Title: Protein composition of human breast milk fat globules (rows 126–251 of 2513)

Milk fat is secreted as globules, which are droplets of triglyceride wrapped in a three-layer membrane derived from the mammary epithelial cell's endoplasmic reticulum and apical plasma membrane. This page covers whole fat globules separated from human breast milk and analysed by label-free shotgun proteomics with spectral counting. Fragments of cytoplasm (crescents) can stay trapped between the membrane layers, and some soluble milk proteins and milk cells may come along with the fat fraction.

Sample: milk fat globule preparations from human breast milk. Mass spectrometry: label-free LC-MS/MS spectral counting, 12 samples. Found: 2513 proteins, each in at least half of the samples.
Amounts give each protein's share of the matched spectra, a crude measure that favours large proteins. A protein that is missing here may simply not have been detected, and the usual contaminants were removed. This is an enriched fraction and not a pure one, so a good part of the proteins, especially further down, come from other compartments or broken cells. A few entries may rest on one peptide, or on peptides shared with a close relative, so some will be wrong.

RAB7A – Ras-related protein Rab-7a | 0.14%, usual location: cytoplasmic vesicle and phagosome membrane
RPSA – Small ribosomal subunit protein uS2 | 0.14%, usual location: cell membrane and cytoplasm
DHRS1 – Dehydrogenase/reductase SDR family member 1 | 0.14%, usual location: endoplasmic reticulum
PKM – Pyruvate kinase PKM | 0.14%, usual location: cytoplasm and nucleus
ATP2B2 – Plasma membrane calcium-transporting ATPase 2 | 0.14%, usual location: cell membrane and synapse
EIF5A – Eukaryotic translation initiation factor 5A-1 | 0.14%, usual location: cytoplasm and nucleus
RAB10 – Ras-related protein Rab-10 | 0.14%, usual location: cytoplasmic vesicle membrane and Golgi
GFPT1 – Glutamine--fructose-6-phosphate aminotransferase [isomerizing] 1 | 0.13%
B4GALT1 – Beta-1,4-galactosyltransferase 1 | 0.13%, usual location: Golgi and cell membrane
FKBP4 – Peptidyl-prolyl cis-trans isomerase FKBP4 | 0.13%, usual location: cytoplasm and cytosol
FOLH1 – Glutamate carboxypeptidase 2 | 0.13%, usual location: cell membrane and cytoplasm
PRPS2 – Ribose-phosphate pyrophosphokinase 2 | 0.13%
CRABP2 – Cellular retinoic acid-binding protein 2 | 0.13%, usual location: cytoplasm and endoplasmic reticulum
ATP13A4 – Probable cation-transporting ATPase 13A4 | 0.13%, usual location: early endosome membrane and late endosome membrane
IDH1 – Isocitrate dehydrogenase [NADP] cytoplasmic | 0.12%, usual location: cytoplasm and cytosol
ANXA4 – Annexin A4 | 0.12%, usual location: zymogen granule membrane
ANXA1 – Annexin A1 | 0.12%, usual location: nucleus and cytoplasm
ENTPD3 – Ectonucleoside triphosphate diphosphohydrolase 3 | 0.12%, usual location: cell membrane
AGPS – Alkyldihydroxyacetonephosphate synthase, peroxisomal | 0.12%, usual location: peroxisome
HSD17B4 – Peroxisomal multifunctional enzyme type 2 | 0.12%, usual location: peroxisome
LPL – Lipoprotein lipase | 0.12%, usual location: cell membrane and secreted
SLC3A2 – Amino acid transporter heavy chain SLC3A2 | 0.12%, usual location: apical cell membrane and cell membrane
CKAP4 – Cytoskeleton-associated protein 4 | 0.12%, usual location: endoplasmic reticulum and cell membrane
PPIB – Peptidyl-prolyl cis-trans isomerase B | 0.12%, usual location: virion and endoplasmic reticulum
HSD17B12 – Very-long-chain 3-oxoacyl-CoA reductase | 0.12%, usual location: endoplasmic reticulum
CFL1 – Cofilin-1 | 0.12%, usual location: nucleus and cytoplasm
EIF4A1 – Eukaryotic initiation factor 4A-I | 0.12%, usual location: cytoplasm and perinuclear region
RPL3 – Large ribosomal subunit protein uL3 | 0.12%, usual location: nucleus and nucleolus
RPLP0 – Large ribosomal subunit protein uL10 | 0.12%, usual location: nucleus and cytoplasm
C4A – Complement C4-A | 0.12%, detected in 11 of 12, usual location: secreted and synapse
PLG – Plasminogen | 0.12%, usual location: secreted
NAPA – Alpha-soluble NSF attachment protein | 0.12%, usual location: cell membrane
FLNB – Filamin-B | 0.11%, usual location: cytoplasm and cell cortex
TPI1 – Triosephosphate isomerase | 0.11%, usual location: cytoplasm
SERPINA1 – Alpha-1-antitrypsin | 0.11%, usual location: secreted and endoplasmic reticulum
HSPB1 – Heat shock protein beta-1 | 0.11%, usual location: cytoplasm and nucleus
RRAS – Ras-related protein R-Ras | 0.11%, usual location: cell membrane
RPLP2 – Large ribosomal subunit protein P2 | 0.11%
WDR1 – WD repeat-containing protein 1 | 0.11%, usual location: cytoplasm and cytoskeleton
PARK7 – Parkinson disease protein 7 | 0.11%, usual location: cell membrane and cytoplasm
RPL7A – Large ribosomal subunit protein eL8 | 0.11%, usual location: cytoplasm
EHD1 – EH domain-containing protein 1 | 0.11%, usual location: recycling endosome membrane and early endosome membrane
LDHB – L-lactate dehydrogenase B chain | 0.11%, usual location: cytoplasm and mitochondrion
GNA11 – Guanine nucleotide-binding protein subunit alpha-11 | 0.11%, usual location: cell membrane and cytoplasm
PYGB – Glycogen phosphorylase, brain form | 0.11%
RAB35 – Ras-related protein Rab-35 | 0.11%, usual location: cell membrane and membrane
CMPK1 – UMP-CMP kinase | 0.11%, usual location: nucleus and cytoplasm
WARS1 – Tryptophan--tRNA ligase, cytoplasmic | 0.1%, usual location: cytoplasm
OLAH – S-acyl fatty acid synthase thioesterase, medium chain | 0.1%, usual location: cytoplasm and cytosol
TC2N – Tandem C2 domains nuclear protein | 0.1%, usual location: nucleus
APOE – Apolipoprotein E | 0.1%, usual location: secreted and extracellular space
APMAP – Adipocyte plasma membrane-associated protein | 0.1%, usual location: membrane
PRDX6 – Peroxiredoxin-6 | 0.1%, usual location: cytoplasm and lysosome
STX3 – Syntaxin-3 | 0.1%, usual location: apical cell membrane and nucleus
ACSS2 – Acetyl-coenzyme A synthetase, cytoplasmic | 0.1%, usual location: cytoplasm and cytosol
MARCKS – Myristoylated alanine-rich C-kinase substrate | 0.1%, usual location: cell membrane and cytoplasm
SAR1B – Small COPII coat GTPase SAR1B | 0.1%, usual location: endoplasmic reticulum and Golgi
PRKCSH – Glucosidase 2 subunit beta | 0.1%, usual location: endoplasmic reticulum
PLXNB2 – Plexin-B2 | 0.1%, usual location: cell membrane
AKR1A1 – Aldo-keto reductase family 1 member A1 | 0.099%, usual location: cytoplasm and cytosol
A1BG – Alpha-1B-glycoprotein | 0.099%, usual location: secreted
PNP – Purine nucleoside phosphorylase | 0.099%, usual location: cytoplasm
STEAP4 – Metalloreductase STEAP4 | 0.099%, usual location: cell membrane and Golgi
RPS3 – Small ribosomal subunit protein uS3 | 0.098%, usual location: cytoplasm and nucleus
RPL5 – Large ribosomal subunit protein uL18 | 0.098%, usual location: cytoplasm and nucleus
PCYOX1 – Prenylcysteine oxidase 1 | 0.097%, usual location: lysosome
TUBB4B – Tubulin beta-4B chain | 0.097%, detected in 10 of 12, usual location: cytoplasm and cytoskeleton
CCT7 – T-complex protein 1 subunit eta | 0.096%, usual location: cytoplasm
ALDH1L1 – Cytosolic 10-formyltetrahydrofolate dehydrogenase | 0.096%, usual location: cytoplasm and cytosol
DPYSL3 – Dihydropyrimidinase-related protein 3 | 0.096%, usual location: cytoplasm and cell projection
PDXK – Pyridoxal kinase | 0.096%, usual location: cytoplasm and cytosol
CCT2 – T-complex protein 1 subunit beta | 0.095%, usual location: cytoplasm
NME1 – Nucleoside diphosphate kinase A | 0.095%, usual location: cytoplasm and nucleus
EHD4 – EH domain-containing protein 4 | 0.095%, usual location: early endosome membrane and recycling endosome membrane
PGD – 6-phosphogluconate dehydrogenase, decarboxylating | 0.095%, usual location: cytoplasm
RPS3A – Small ribosomal subunit protein eS1 | 0.095%, usual location: cytoplasm and nucleus
EEF1G – Elongation factor 1-gamma | 0.094%
ERLIN2 – Erlin-2 | 0.094%, usual location: endoplasmic reticulum
CCT5 – T-complex protein 1 subunit epsilon | 0.094%, usual location: cytoplasm and cytoskeleton
EPRS1 – Bifunctional glutamate/proline--tRNA ligase | 0.094%, usual location: cytoplasm and cytosol
SEC61A1 – Protein transport protein Sec61 subunit alpha isoform 1 | 0.093%, usual location: endoplasmic reticulum
RAB1B – Ras-related protein Rab-1B | 0.092%, usual location: cytoplasm and membrane
GNA13 – Guanine nucleotide-binding protein subunit alpha-13 | 0.092%, usual location: cell membrane and melanosome
ACTN1 – Alpha-actinin-1 | 0.091%, usual location: cytoplasm and cytoskeleton
YWHAZ – 14-3-3 protein zeta/delta | 0.09%, usual location: cytoplasm and melanosome
ABHD5 – 1-acylglycerol-3-phosphate O-acyltransferase ABHD5 | 0.09%, usual location: cytoplasm and lipid droplet
STXBP1 – Syntaxin-binding protein 1 | 0.089%, usual location: cytoplasm and cytosol
RPS7 – Small ribosomal subunit protein eS7 | 0.089%, usual location: cytoplasm and cytoskeleton
PGAM1 – Phosphoglycerate mutase 1 | 0.089%
TCP1 – T-complex protein 1 subunit alpha | 0.089%, usual location: cytoplasm and cytosol
GGT1 – Glutathione hydrolase 1 proenzyme | 0.089%, usual location: cell membrane
RPS17 – Small ribosomal subunit protein eS17 | 0.089%, usual location: cytoplasm and nucleus
CAPN1 – Calpain-1 catalytic subunit | 0.089%, usual location: cytoplasm and cell membrane
PRDX4 – Peroxiredoxin-4 | 0.088%, usual location: cytoplasm and endoplasmic reticulum
NOMO2 – BOS complex subunit NOMO2 | 0.088%, usual location: endoplasmic reticulum
SND1 – Staphylococcal nuclease domain-containing protein 1 | 0.088%, usual location: cytoplasm and nucleus
FGA – Fibrinogen alpha chain | 0.088%, usual location: secreted
RPL7 – Large ribosomal subunit protein uL30 | 0.088%, usual location: cytoplasm
HLA-DRB1 – HLA class II histocompatibility antigen, DRB1 beta chain | 0.088%, usual location: cell membrane and endoplasmic reticulum
ERP29 – Endoplasmic reticulum resident protein 29 | 0.087%, usual location: endoplasmic reticulum and melanosome
COPA – Coatomer subunit alpha | 0.087%, usual location: cytoplasm and Golgi
SCARB1 – Scavenger receptor class B member 1 | 0.087%, usual location: cell membrane and membrane
PTBP1 – Polypyrimidine tract-binding protein 1 | 0.086%, usual location: nucleus
RPS15A – Small ribosomal subunit protein uS8 | 0.085%, usual location: cytoplasm and nucleus
MVP – Major vault protein | 0.085%, usual location: cytoplasm and nucleus
UBA1 – Ubiquitin-like modifier-activating enzyme 1 | 0.085%, usual location: cytoplasm and mitochondrion
YWHAE – 14-3-3 protein epsilon | 0.085%, usual location: nucleus and cytoplasm
ERP44 – Endoplasmic reticulum resident protein 44 | 0.085%, usual location: endoplasmic reticulum
CCT3 – T-complex protein 1 subunit gamma | 0.085%, usual location: cytoplasm
PPA1 – Inorganic pyrophosphatase | 0.085%, usual location: cytoplasm
MOGS – Mannosyl-oligosaccharide glucosidase | 0.084%, usual location: endoplasmic reticulum
TXNDC5 – Thioredoxin domain-containing protein 5 | 0.084%, usual location: endoplasmic reticulum
CAP1 – Adenylyl cyclase-associated protein 1 | 0.084%, usual location: cell membrane
P0DOX5 – Immunoglobulin gamma-1 heavy chain | 0.084%, usual location: secreted and cell membrane
NUCB2 – Nucleobindin-2 | 0.084%, usual location: Golgi and membrane
HSPA1A – Heat shock 70 kDa protein 1A | 0.083%, detected in 10 of 12, usual location: cytoplasm and nucleus
METTL7A – Methyltransferase-like protein 7A | 0.083%
ARL6IP5 – PRA1 family protein 3 | 0.083%, usual location: endoplasmic reticulum and cell membrane
PRDX1 – Peroxiredoxin-1 | 0.083%, usual location: cytoplasm and melanosome
ACTR1A – Alpha-centractin | 0.082%, usual location: cytoplasm and cytoskeleton
SERPINH1 – Serpin H1 | 0.082%, usual location: endoplasmic reticulum
RPS4X – Small ribosomal subunit protein eS4, X isoform | 0.082%, usual location: cytoplasm and nucleus
FTH1 – Ferritin heavy chain | 0.082%, usual location: cytoplasm and lysosome
RPL17 – Large ribosomal subunit protein uL22 | 0.082%, usual location: cytoplasm
SLC44A2 – Choline transporter-like protein 2 | 0.082%, usual location: cell membrane and mitochondrion
CPNE3 – Copine-3 | 0.082%, usual location: nucleus and cytoplasm